== BP1471 (Molecular chaperone), Bordetella pertussis [Q7VY83] ==

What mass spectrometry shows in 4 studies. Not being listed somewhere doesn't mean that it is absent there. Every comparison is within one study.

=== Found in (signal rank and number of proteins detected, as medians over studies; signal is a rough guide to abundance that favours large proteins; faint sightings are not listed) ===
- cultured cells	no. 1000 of 1500 (3 studies, 560 to 1300)

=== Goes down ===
- iron-depleted vs iron-replete medium, wild type [Bordetella pertussis Tohama I cultured in Steiner-Scholte medium]: quantified only in WT iron-replete (n=4)
- iron-depleted vs iron-replete medium, hfq mutant [Bordetella pertussis Tohama I cultured in Steiner-Scholte medium]: quantified only in hfq mutant iron-replete (n=4)